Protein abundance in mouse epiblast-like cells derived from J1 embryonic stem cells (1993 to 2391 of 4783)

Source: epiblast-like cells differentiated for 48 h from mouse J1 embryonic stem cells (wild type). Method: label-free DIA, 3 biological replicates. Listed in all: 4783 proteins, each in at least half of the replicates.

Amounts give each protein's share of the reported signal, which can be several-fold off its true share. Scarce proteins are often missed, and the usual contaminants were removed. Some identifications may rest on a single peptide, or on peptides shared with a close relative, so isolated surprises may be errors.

* Ndufs3, NADH dehydrogenase [ubiquinone] iron-sulfur protein 3, mitochondrial | 47 ppm
* Morf4l2, Mortality factor 4-like protein 2 | 47 ppm
* Haus7, HAUS augmin-like complex subunit 7 | 47 ppm
* Tmsb4x, Thymosin beta-4 | 47 ppm
* Mvb12a, Multivesicular body subunit 12A | 47 ppm
* Bptf, Bromodomain PHD finger transcription factor | 47 ppm
* Srbd1, S1 RNA-binding domain-containing protein 1 | 47 ppm
* Afg3l1, Mitochondrial inner membrane m-AAA protease component AFG3L1 | 47 ppm
* Ctbp1, C-terminal-binding protein 1 | 47 ppm
* Lsg1, Large subunit GTPase 1 homolog | 47 ppm
* Sec23ip, SEC23-interacting protein | 47 ppm
* Sra1, Steroid receptor RNA activator 1 | 47 ppm
* Maoa, Amine oxidase [flavin-containing] A | 47 ppm
* Prmt7, Protein arginine N-methyltransferase 7 | 47 ppm
* Trip10, Cdc42-interacting protein 4 | 47 ppm
* Cnpy2, Protein canopy homolog 2 | 47 ppm
* Dnajc11, DnaJ homolog subfamily C member 11 | 47 ppm
* Chek1, Serine/threonine-protein kinase Chk1 | 47 ppm
* Csnk1a1, Casein kinase I isoform alpha | 47 ppm
* Ndufaf2, NADH dehydrogenase [ubiquinone] 1 alpha subcomplex assembly factor 2 | 47 ppm
* Wdr75, WD repeat-containing protein 75 | 47 ppm
* Noc4l, Nucleolar complex protein 4 homolog | 47 ppm
* Hkdc1, Hexokinase HKDC1 | 47 ppm
* Rps6ka1, Ribosomal protein S6 kinase alpha-1 | 46 ppm
* H1f10, H1 histone family, member X | 46 ppm
* Carm1, Histone-arginine methyltransferase CARM1 | 46 ppm
* Prkaca, cAMP-dependent protein kinase catalytic subunit alpha | 46 ppm
* Dazap1, DAZ-associated protein 1 | 46 ppm
* Mad2l1, Mitotic spindle assembly checkpoint protein MAD2A | 46 ppm
* Naxd, ATP-dependent (S)-NAD(P)H-hydrate dehydratase | 46 ppm
* Ppp5c, Serine/threonine-protein phosphatase 5 | 46 ppm
* Dera, Deoxyribose-phosphate aldolase | 46 ppm
* Abi2, Abl interactor 2 | 46 ppm
* Phpt1, 14 kDa phosphohistidine phosphatase | 46 ppm
* Ddx51, ATP-dependent RNA helicase DDX51 | 46 ppm
* Ptgr1, Prostaglandin reductase 1 | 46 ppm
* Kif23, Kinesin-like protein KIF23 | 46 ppm
* Fpgs, Folylpolyglutamate synthase, mitochondrial | 46 ppm
* Nisch, Nischarin | 46 ppm
* Ttc5, Tetratricopeptide repeat protein 5 | 46 ppm
* Sirt1, NAD-dependent protein deacetylase sirtuin-1 | 46 ppm
* Znf622, Cytoplasmic 60S subunit biogenesis factor ZNF622 | 46 ppm
* Edc3, Enhancer of mRNA-decapping protein 3 | 46 ppm
* Srsf9, Serine/arginine-rich splicing factor 9 | 46 ppm
* Dppa2, Developmental pluripotency-associated protein 2 | 46 ppm
* Ap3b1, AP-3 complex subunit beta-1 | 46 ppm
* Taf8, Transcription initiation factor TFIID subunit 8 | 46 ppm
* Polr2h, DNA-directed RNA polymerases I, II, and III subunit RPABC3 | 45 ppm
* Ajuba, LIM domain-containing protein ajuba | 45 ppm
* Hmmr, Hyaluronan mediated motility receptor | 45 ppm
* Ktn1, Kinectin 1 | 45 ppm
* Pard3, Partitioning defective 3 homolog | 45 ppm
* Uba6, Ubiquitin-like modifier-activating enzyme 6 | 45 ppm
* Gtpbp1, GTP-binding protein 1 | 45 ppm
* Atp5mk, ATP synthase F(0) complex subunit k, mitochondrial | 45 ppm
* Mrpl55, Large ribosomal subunit protein mL55 | 45 ppm
* Nub1, NEDD8 ultimate buster 1 | 45 ppm
* Upp1, Uridine phosphorylase 1 | 45 ppm
* Arhgap32, Rho GTPase-activating protein 32 | 45 ppm
* Taf5, Transcription initiation factor TFIID subunit 5 | 45 ppm
* Palm3, Paralemmin-3 | 45 ppm
* Znf512, Zinc finger protein 512 | 45 ppm
* Coq3, Ubiquinone biosynthesis O-methyltransferase, mitochondrial | 45 ppm
* Scpep1, Retinoid-inducible serine carboxypeptidase | 45 ppm
* Senp3, Sentrin-specific protease 3 | 45 ppm
* Tmod3, Tropomodulin-3 | 45 ppm
* Gfer, FAD-linked sulfhydryl oxidase ALR | 45 ppm
* Slc27a2, Long-chain fatty acid transport protein 2 | 45 ppm
* Atp1b3, Sodium/potassium-transporting ATPase subunit beta-3 | 45 ppm
* Ythdc1, YTH domain-containing protein 1 | 45 ppm
* Dhx33, ATP-dependent RNA helicase DHX33 | 45 ppm
* Map2k4, Dual specificity mitogen-activated protein kinase kinase 4 | 45 ppm
* Gdi1, Rab GDP dissociation inhibitor alpha | 45 ppm
* Ago2, Protein argonaute-2 | 44 ppm
* Rpn2, Dolichyl-diphosphooligosaccharide--protein glycosyltransferase subunit 2 | 44 ppm
* Gpx4, Phospholipid hydroperoxide glutathione peroxidase GPX4 | 44 ppm
* Ddi2, Protein DDI1 homolog 2 | 44 ppm
* Rab9a, Ras-related protein Rab-9A | 44 ppm
* Ppie, Peptidyl-prolyl cis-trans isomerase E | 44 ppm
* Rhebl1, GTPase RhebL1 | 44 ppm
* Dnm2, Dynamin-2 | 44 ppm
* Tia1, Cytotoxic granule associated RNA binding protein TIA1 | 44 ppm
* Rbm7, RNA-binding protein 7 | 44 ppm
* Gnai2, Guanine nucleotide-binding protein G(i) subunit alpha-2 | 44 ppm
* Thoc2, THO complex subunit 2 | 44 ppm
* Dapk1, Death-associated protein kinase 1 | 44 ppm
* Las1l, Ribosomal biogenesis protein LAS1L | 44 ppm
* Sap30, Histone deacetylase complex subunit SAP30 | 44 ppm
* Pcyt2, Ethanolamine-phosphate cytidylyltransferase | 44 ppm
* Kif2a, Kinesin-like protein KIF2A | 44 ppm
* Kgd4, Alpha-ketoglutarate dehydrogenase component 4 | 44 ppm
* Spc25, Kinetochore protein Spc25 | 44 ppm
* Tnpo3, Transportin-3 | 44 ppm
* Rwdd1, RWD domain-containing protein 1 | 44 ppm
* Pml, Protein PML | 44 ppm
* Polr2i, DNA-directed RNA polymerase II subunit RPB9 | 44 ppm
* Commd6, COMM domain-containing protein 6 | 44 ppm
* Rexo2, Oligoribonuclease, mitochondrial | 44 ppm
* Nsd1, Histone-lysine N-methyltransferase, H3 lysine-36 specific | 44 ppm
* Toe1, Target of EGR1 protein 1 | 44 ppm
* Alpl, Alkaline phosphatase, tissue-nonspecific isozyme | 44 ppm
* Trh, Pro-thyrotropin-releasing hormone | 44 ppm
* Kpna1, Importin subunit alpha-5 | 44 ppm
* Ska1, SKA complex subunit 1 | 44 ppm
* Eef1akmt1, EEF1A lysine methyltransferase 1 | 44 ppm
* Cfl2, Cofilin-2 | 44 ppm
* Mdp1, Magnesium-dependent phosphatase 1 | 44 ppm
* Hspbp1, Hsp70-binding protein 1 | 43 ppm
* Slbp, Histone RNA hairpin-binding protein | 43 ppm
* Mmut, Methylmalonyl-CoA mutase, mitochondrial | 43 ppm
* Nkap, NF-kappa-B-activating protein | 43 ppm
* Mrps34, Small ribosomal subunit protein mS34 | 43 ppm
* Dcaf13, DDB1- and CUL4-associated factor 13 | 43 ppm
* Bag4, BAG family molecular chaperone regulator 4 | 43 ppm
* Hmgb3, High mobility group protein B3 | 43 ppm
* Ppp1r14b, Protein phosphatase 1 regulatory subunit 14B | 43 ppm
* Ap1m1, AP-1 complex subunit mu-1 | 43 ppm
* Mtss1, Protein MTSS 1 | 43 ppm
* Atg3, Ubiquitin-like-conjugating enzyme ATG3 | 43 ppm
* Med7, Mediator of RNA polymerase II transcription subunit 7 | 43 ppm
* Tp53bp1, TP53-binding protein 1 | 43 ppm
* Vps37a, Vacuolar protein sorting-associated protein 37A | 43 ppm
* Nudt16l1, Tudor-interacting repair regulator protein | 43 ppm
* Rab8a, Ras-related protein Rab-8A | 43 ppm
* Arf4, ADP-ribosylation factor 4 | 43 ppm
* Armc6, Armadillo repeat-containing protein 6 | 43 ppm
* Ppil3, Peptidyl-prolyl cis-trans isomerase-like 3 | 43 ppm
* Atp6v1g1, V-type proton ATPase subunit G 1 | 43 ppm
* Ctdp1, RNA polymerase II subunit A C-terminal domain phosphatase | 43 ppm
* Sf3b4, Splicing factor 3B subunit 4 | 43 ppm
* Ythdf3, YTH domain-containing family protein 3 | 43 ppm
* Eif4ebp2, Eukaryotic translation initiation factor 4E-binding protein 2 | 43 ppm
* Cul5, Cullin-5 | 43 ppm
* Dhodh, Dihydroorotate dehydrogenase (quinone), mitochondrial | 43 ppm
* Agps, Alkyldihydroxyacetonephosphate synthase, peroxisomal | 43 ppm
* Adprs, ADP-ribosylhydrolase ARH3 | 43 ppm
* Ndufs2, NADH dehydrogenase [ubiquinone] iron-sulfur protein 2, mitochondrial | 43 ppm
* Ca4, Carbonic anhydrase 4 | 43 ppm
* Msmo1, Methylsterol monooxygenase 1 | 43 ppm
* Msra, Mitochondrial peptide methionine sulfoxide reductase | 43 ppm
* Ist1, IST1 homolog | 42 ppm
* Ivns1abp, Influenza virus NS1A-binding protein homolog | 42 ppm
* Fkbp9, Peptidyl-prolyl cis-trans isomerase FKBP9 | 42 ppm
* Smap, Small acidic protein | 42 ppm
* Iws1, Protein IWS1 homolog | 42 ppm
* Fam162a, Protein FAM162A | 42 ppm
* Lsm12, Protein LSM12 | 42 ppm
* Irf2bpl, Probable E3 ubiquitin-protein ligase IRF2BPL | 42 ppm
* Tfdp1, Transcription factor Dp-1 | 42 ppm
* Timeless, Protein timeless homolog | 42 ppm
* Rpp40, Ribonuclease P protein subunit p40 | 42 ppm
* Nrdc, Nardilysin | 42 ppm
* Slc25a1, Tricarboxylate transport protein, mitochondrial | 42 ppm
* Impa2, Inositol monophosphatase 2 | 42 ppm
* Anxa4, Annexin A4 | 42 ppm
* Ddx24, ATP-dependent RNA helicase DDX24 | 42 ppm
* Dhcr24, Delta(24)-sterol reductase | 42 ppm
* Naa20, N-alpha-acetyltransferase 20 | 42 ppm
* Sec61g, Protein transport protein Sec61 subunit gamma | 42 ppm
* Irf2bp1, Interferon regulatory factor 2-binding protein 1 | 42 ppm
* Lamtor3, Ragulator complex protein LAMTOR3 | 42 ppm
* Ccdc47, PAT complex subunit CCDC47 | 42 ppm
* Afg2a, ATPase family gene 2 protein homolog A | 42 ppm
* Fam136a, Protein FAM136A | 42 ppm
* Armc1, Armadillo repeat-containing protein 1 | 42 ppm
* Ppp4r1, Serine/threonine-protein phosphatase 4 regulatory subunit 1 | 42 ppm
* Yap1, Transcriptional coactivator YAP1 | 42 ppm
* Sec24c, SEC24 homolog C, COPII coat complex component | 42 ppm
* Scd2, Stearoyl-CoA desaturase 2 | 42 ppm
* Imp4, U3 small nucleolar ribonucleoprotein protein IMP4 | 41 ppm
* Mtx2, Metaxin-2 | 41 ppm
* Scaf11, SR-related CTD-associated factor 11 | 41 ppm
* Noc2l, Nucleolar complex protein 2 homolog | 41 ppm
* Dcps, m7GpppX diphosphatase | 41 ppm
* Tsr2, Pre-rRNA-processing protein TSR2 homolog | 41 ppm
* Ndufb9, NADH dehydrogenase [ubiquinone] 1 beta subcomplex subunit 9 | 41 ppm
* Srp19, Signal recognition particle 19 kDa protein | 41 ppm
* Adissp, Adipose-secreted signaling protein | 41 ppm
* Csrp1, Cysteine and glycine-rich protein 1 | 41 ppm
* Parn, Poly(A)-specific ribonuclease PARN | 41 ppm
* Metap2, Methionine aminopeptidase 2 | 41 ppm
* Med21, Mediator of RNA polymerase II transcription subunit 21 | 41 ppm
* Asph, Aspartyl/asparaginyl beta-hydroxylase | 41 ppm
* Plekha7, Pleckstrin homology domain-containing family A member 7 | 41 ppm
* Galm, Galactose mutarotase | 41 ppm
* Eml4, Echinoderm microtubule-associated protein-like 4 | 41 ppm
* Tbx3, T-box transcription factor TBX3 | 41 ppm
* Cul3, Cullin-3 | 41 ppm
* Cpsf4, Cleavage and polyadenylation specificity factor subunit 4 | 41 ppm
* Hdac2, Histone deacetylase 2 | 41 ppm
* Dlg1, Disks large homolog 1 | 41 ppm
* Clint1, Clathrin interactor 1 | 41 ppm
* Cmss1, Protein CMSS1 | 41 ppm
* Tasor, Protein TASOR | 41 ppm
* Ptpn23, Tyrosine-protein phosphatase non-receptor type 23 | 41 ppm
* Chmp4b, Charged multivesicular body protein 4b | 41 ppm
* Nup58, Nucleoporin p58/p45 | 41 ppm
* Itga6, Integrin alpha-6 | 41 ppm
* Iars2, Isoleucine--tRNA ligase, mitochondrial | 41 ppm
* Slc2a1, Solute carrier family 2, facilitated glucose transporter member 1 | 41 ppm
* Acsl1, Long-chain-fatty-acid--CoA ligase 1 | 41 ppm
* Polr2g, DNA-directed RNA polymerase II subunit RPB7 | 41 ppm
* Pde12, 2',5'-phosphodiesterase 12 | 41 ppm
* Ttll12, Tubulin--tyrosine ligase-like protein 12 | 41 ppm
* Ubl7, Ubiquitin-like protein 7 | 41 ppm
* Gnl1, Guanine nucleotide-binding protein-like 1 | 41 ppm
* Dcun1d5, DCN1-like protein 5 | 41 ppm
* Ccdc6, Coiled-coil domain-containing protein 6 | 41 ppm
* Rpp30, Ribonuclease P protein subunit p30 | 41 ppm
* Gcat, 2-amino-3-ketobutyrate coenzyme A ligase, mitochondrial | 41 ppm
* Rnf220, E3 ubiquitin-protein ligase Rnf220 | 41 ppm
* Cdk9, Cyclin-dependent kinase 9 | 41 ppm
* Mrpl27, Large ribosomal subunit protein bL27m | 41 ppm
* Oxa1l, Mitochondrial inner membrane protein OXA1L | 41 ppm
* Dynlt1, Dynein light chain Tctex-type 1 | 40 ppm
* Nelfe, Negative elongation factor E | 40 ppm
* Kri1, Protein KRI1 homolog | 40 ppm
* Gmppb, Mannose-1-phosphate guanylyltransferase catalytic subunit beta | 40 ppm
* Orc1, Origin recognition complex subunit 1 | 40 ppm
* Trmt1l, tRNA (guanine(27)-N(2))-dimethyltransferase | 40 ppm
* Nol7, U3 small nucleolar RNA-associated protein NOL7 | 40 ppm
* Phc1, Polyhomeotic-like protein 1 | 40 ppm
* Zmat3, Zinc finger matrin-type protein 3 | 40 ppm
* Ube2r2, Ubiquitin-conjugating enzyme E2 R2 | 40 ppm
* Nup188, Nucleoporin NUP188 | 40 ppm
* Ppif, Peptidyl-prolyl cis-trans isomerase F, mitochondrial | 40 ppm
* Rabep1, Rab GTPase-binding effector protein 1 | 40 ppm
* Ube2f, NEDD8-conjugating enzyme UBE2F | 40 ppm
* Vps26a, Vacuolar protein sorting-associated protein 26A | 40 ppm
* Rbfox2, RNA binding protein fox-1 homolog 2 | 40 ppm
* Acp6, Lysophosphatidic acid phosphatase type 6 | 40 ppm
* Pdxdc1, Pyridoxal-dependent decarboxylase domain-containing protein 1 | 40 ppm
* Baz2a, Bromodomain adjacent to zinc finger domain protein 2A | 40 ppm
* Pclo, Protein piccolo | 40 ppm
* Dctn4, Dynactin subunit 4 | 40 ppm
* Acaca, Acetyl-CoA carboxylase 1 | 40 ppm
* Mrpl1, Large ribosomal subunit protein uL1m | 40 ppm
* Osgep, tRNA N6-adenosine threonylcarbamoyltransferase | 40 ppm
* Grsf1, G-rich sequence factor 1 | 40 ppm
* Pcbp4, Poly(rC)-binding protein 4 | 40 ppm
* Xpot, Exportin-T | 40 ppm
* Dicer1, ribonuclease III | 40 ppm
* Rabif, Guanine nucleotide exchange factor MSS4 | 40 ppm
* Setd3, Actin-histidine N-methyltransferase | 40 ppm
* Pycr3, Pyrroline-5-carboxylate reductase 3 | 40 ppm
* Nmral1, NmrA-like family domain-containing protein 1 | 40 ppm
* Emc1, ER membrane protein complex subunit 1 | 40 ppm
* Pkp2, Plakophilin-2 | 40 ppm
* Cnot2, CCR4-NOT transcription complex subunit 2 | 40 ppm
* Ctsl, Procathepsin L | 40 ppm
* Rrbp1, Ribosome-binding protein 1 | 40 ppm
* Ap3d1, AP-3 complex subunit delta-1 | 40 ppm
* Ccdc97, Coiled-coil domain-containing protein 97 | 40 ppm
* Zc3h4, Zinc finger CCCH domain-containing protein 4 | 39 ppm
* Ptms, Parathymosin | 39 ppm
* Spout1, 28S rRNA (uridine-N(3))-methyltransferase | 39 ppm
* Tex30, Testis-expressed protein 30 | 39 ppm
* Mvp, Major vault protein | 39 ppm
* Stk4, Serine/threonine-protein kinase 4 | 39 ppm
* Kat7, Histone acetyltransferase KAT7 | 39 ppm
* Mydgf, Myeloid-derived growth factor | 39 ppm
* Med10, Mediator of RNA polymerase II transcription subunit 10 | 39 ppm
* Cdc40, Pre-mRNA-processing factor 17 | 39 ppm
* Camsap3, Calmodulin-regulated spectrin-associated protein 3 | 39 ppm
* Acy1, Aminoacylase-1 | 39 ppm
* Arl14ep, ARL14 effector protein | 39 ppm
* Faim, Fas apoptotic inhibitory molecule 1 | 39 ppm
* Luc7l2, Putative RNA-binding protein Luc7-like 2 | 39 ppm
* Sdad1, Protein SDA1 homolog | 39 ppm
* Eif2b4, Translation initiation factor eIF2B subunit delta | 39 ppm
* Eif2ak2, Interferon-induced, double-stranded RNA-activated protein kinase | 39 ppm
* Nosip, Nitric oxide synthase-interacting protein | 39 ppm
* Gclc, Glutamate--cysteine ligase catalytic subunit | 39 ppm
* Rpp38, Ribonuclease P protein subunit p38 | 39 ppm
* Pmm1, Phosphomannomutase 1 | 39 ppm
* Hk1, Hexokinase-1 | 39 ppm
* Ppp1r10, Serine/threonine-protein phosphatase 1 regulatory subunit 10 | 39 ppm
* Supv3l1, ATP-dependent RNA helicase SUPV3L1, mitochondrial | 39 ppm
* Jmjd6, Bifunctional arginine demethylase and lysyl-hydroxylase JMJD6 | 39 ppm
* Smarcad1, SWI/SNF-related matrix-associated actin-dependent regulator of chromatin subfamily A containing DEAD/H box 1 | 39 ppm
* Rab10, Ras-related protein Rab-10 | 39 ppm
* Far1, Fatty acyl-CoA reductase 1 | 39 ppm
* Dcaf1, DDB1- and CUL4-associated factor 1 | 39 ppm
* Uck2, Uridine-cytidine kinase 2 | 39 ppm
* Cdk4, Cyclin-dependent kinase 4 | 39 ppm
* Nelfb, Negative elongation factor B | 39 ppm
* Eif1ad, Probable RNA-binding protein EIF1AD | 39 ppm
* Cfap20, Cilia- and flagella-associated protein 20 | 39 ppm
* Srpra, Signal recognition particle receptor subunit alpha | 39 ppm
* Tbp/Tbpl2, TATA-box-binding protein | 39 ppm
* Isg20l2, Interferon-stimulated 20 kDa exonuclease-like 2 | 39 ppm
* Rsl24d1, Probable ribosome biogenesis protein RLP24 | 39 ppm
* Mrpl22, Large ribosomal subunit protein uL22m | 39 ppm
* Tktl2, Transketolase-like protein 2 | 39 ppm
* Rwdd4, RWD domain-containing protein 4 | 38 ppm
* Upf3b, UPF3 regulator of nonsense transcripts homolog B (yeast) | 38 ppm
* Stam2, Signal transducing adapter molecule 2 | 38 ppm
* Brox, BRO1 domain-containing protein BROX | 38 ppm
* Ube2a, Ubiquitin-conjugating enzyme E2 A | 38 ppm
* Qrich1, Glutamine-rich 1 | 38 ppm
* Ubr5, E3 ubiquitin-protein ligase UBR5 | 38 ppm
* Safb, Scaffold attachment factor B1 | 38 ppm
* Stub1, E3 ubiquitin-protein ligase CHIP | 38 ppm
* Vrtn, Vertnin | 38 ppm
* Trir, Telomerase RNA component interacting RNase | 38 ppm
* Pnkp, Bifunctional polynucleotide phosphatase/kinase | 38 ppm
* Dpf2, Zinc finger protein ubi-d4 | 38 ppm
* Saal1, Protein SAAL1 | 38 ppm
* Akr7a2, Aflatoxin B1 aldehyde reductase member 2 | 38 ppm
* Dhx38, Pre-mRNA-splicing factor ATP-dependent RNA helicase PRP16 | 38 ppm
* Csnk2a2, Casein kinase II subunit alpha' | 38 ppm
* Rpusd4, Pseudouridylate synthase RPUSD4, mitochondrial | 38 ppm
* Wtap, Pre-mRNA-splicing regulator WTAP | 38 ppm
* Nusap1, Nucleolar and spindle-associated protein 1 | 38 ppm
* Mrpl42, Large ribosomal subunit protein mL42 | 38 ppm
* Pitrm1, Presequence protease, mitochondrial | 38 ppm
* Lrpap1, Alpha-2-macroglobulin receptor-associated protein | 38 ppm
* Ppp6r1, Serine/threonine-protein phosphatase 6 regulatory subunit 1 | 38 ppm
* Alad, Delta-aminolevulinic acid dehydratase | 38 ppm
* Odf2, Outer dense fiber protein 2 | 38 ppm
* Ipo9, Importin-9 | 38 ppm
* Zscan10, Zinc finger and SCAN domain-containing protein 10 | 38 ppm
* Baiap2, BAR/IMD domain-containing adapter protein 2 | 38 ppm
* Max, Protein max | 38 ppm
* Trmt6, tRNA (adenine(58)-N(1))-methyltransferase non-catalytic subunit TRM6 | 38 ppm
* Ndufs7, NADH dehydrogenase [ubiquinone] iron-sulfur protein 7, mitochondrial | 38 ppm
* Carnmt1, Carnosine N-methyltransferase | 38 ppm
* Pdzd11, PDZ domain-containing protein 11 | 38 ppm
* Ube2z, Ubiquitin-conjugating enzyme E2 Z | 38 ppm
* Dlg3, Disks large homolog 3 | 38 ppm
* Aarsd1, Alanyl-tRNA editing protein Aarsd1 | 38 ppm
* Nle1, Notchless protein homolog 1 | 38 ppm
* Oxct1, Succinyl-CoA:3-ketoacid coenzyme A transferase 1, mitochondrial | 38 ppm
* Pus1, Pseudouridylate synthase 1 homolog | 38 ppm
* Ddx52, Probable ATP-dependent RNA helicase DDX52 | 38 ppm
* Timm17b, Mitochondrial import inner membrane translocase subunit Tim17-B | 38 ppm
* Rsrc1, Serine/Arginine-related protein 53 | 38 ppm
* Cyfip1, Cytoplasmic FMR1-interacting protein 1 | 37 ppm
* Tbc1d15, TBC1 domain family member 15 | 37 ppm
* Sqstm1, Sequestosome-1 | 37 ppm
* Pphln1, Periphilin-1 | 37 ppm
* Ralb, Ras-related protein Ral-B | 37 ppm
* Dap3, Small ribosomal subunit protein mS29 | 37 ppm
* Pura, Transcriptional activator protein Pur-alpha | 37 ppm
* Exoc4, Exocyst complex component 4 | 37 ppm
* Chmp3, Charged multivesicular body protein 3 | 37 ppm
* Isoc1, Isochorismatase domain-containing protein 1 | 37 ppm
* Slc7a6os, Probable RNA polymerase II nuclear localization protein SLC7A6OS | 37 ppm
* Med27, Mediator of RNA polymerase II transcription subunit 27 | 37 ppm
* Gprasp1, G-protein coupled receptor-associated sorting protein 1 | 37 ppm
* Arfgap2, ADP-ribosylation factor GTPase-activating protein 2 | 37 ppm
* Gna11, Guanine nucleotide-binding protein subunit alpha-11 | 37 ppm
* Acat3, Acetyl-Coenzyme A acetyltransferase 3 | 37 ppm
* Zc3h14, Zinc finger CCCH domain-containing protein 14 | 37 ppm
* Zc3h18, Zinc finger CCCH domain-containing protein 18 | 37 ppm
* Ube2b, Ubiquitin-conjugating enzyme E2 B | 37 ppm
* Parg, Poly(ADP-ribose) glycohydrolase | 37 ppm
* Pwp1, Periodic tryptophan protein 1 homolog | 37 ppm
* Mrpl40, Large ribosomal subunit protein mL40 | 37 ppm
* Hook1, Protein Hook homolog 1 | 37 ppm
* Ccar2, Cell cycle and apoptosis regulator protein 2 | 37 ppm
* Mrpl2, Large ribosomal subunit protein uL2m | 37 ppm
* Acaa1a, 3-ketoacyl-CoA thiolase A, peroxisomal | 37 ppm
* Ppwd1, Peptidylprolyl isomerase domain and WD repeat-containing protein 1 | 37 ppm
* Chmp5, Charged multivesicular body protein 5 | 37 ppm
* Nhsl3, NHS-like protein 3 | 37 ppm
* Med15, Mediator of RNA polymerase II transcription subunit 15 | 37 ppm
* Jmjd1c, Probable JmjC domain-containing histone demethylation protein 2C | 37 ppm
* Med29, Mediator of RNA polymerase II transcription subunit 29 | 37 ppm
* S100a6, Protein S100-A6 | 37 ppm
* Tox4, TOX high mobility group box family member 4 | 37 ppm
* Ddx10, Probable ATP-dependent RNA helicase DDX10 | 37 ppm
* Pck2, Phosphoenolpyruvate carboxykinase [GTP], mitochondrial | 37 ppm
* Pitpna, Phosphatidylinositol transfer protein alpha isoform | 37 ppm
* Dlgap5, Disks large-associated protein 5 | 37 ppm
* Scaf8, SR-related and CTD-associated factor 8 | 37 ppm
* Slc7a1, High affinity cationic amino acid transporter 1 | 37 ppm
* Msi2, RNA-binding protein Musashi homolog 2 | 37 ppm
* Strn4, Striatin-4 | 36 ppm
* Apip, Methylthioribulose-1-phosphate dehydratase | 36 ppm
* Ifi30, Gamma-interferon-inducible lysosomal thiol reductase | 36 ppm
* Xpo4, Exportin-4 | 36 ppm
* Aamp, Angio-associated migratory cell protein | 36 ppm
* Yes1, Tyrosine-protein kinase Yes | 36 ppm
* Acot1, Acyl-coenzyme A thioesterase 1 | 36 ppm
* Rbms1, RNA-binding motif, single-stranded-interacting protein 1 | 36 ppm
* Swap70, Switch-associated protein 70 | 36 ppm
* Coasy, Bifunctional coenzyme A synthase | 36 ppm
* Pwwp4d, PWWP domain containing 4D | 36 ppm
* S100a11, Protein S100-A11 | 36 ppm
* Acadl, Long-chain specific acyl-CoA dehydrogenase, mitochondrial | 36 ppm
* Mccc2, Methylcrotonoyl-CoA carboxylase beta chain, mitochondrial | 36 ppm
* Hdhd2, Haloacid dehalogenase-like hydrolase domain-containing protein 2 | 36 ppm
* Lman2, Vesicular integral-membrane protein VIP36 | 36 ppm
* Usp28, Ubiquitin carboxyl-terminal hydrolase 28 | 36 ppm
* Tmem256, Transmembrane protein 256 | 36 ppm
* Ndufb8, NADH dehydrogenase [ubiquinone] 1 beta subcomplex subunit 8, mitochondrial | 36 ppm
* Mrps21, Small ribosomal subunit protein bS21m | 36 ppm
* Mrps17, Small ribosomal subunit protein uS17m | 36 ppm